**ARSL (Sulfatase domain-containing protein) in Sus scrofa**

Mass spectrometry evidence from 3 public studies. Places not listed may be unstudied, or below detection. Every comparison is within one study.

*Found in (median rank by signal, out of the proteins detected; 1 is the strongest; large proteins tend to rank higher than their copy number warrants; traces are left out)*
• kidney	no. 750 of 3300 (1 study)
• liver	no. 1800 of 5600 (1 study)
• anterior pituitary cells	no. 3800 of 6400 (1 study)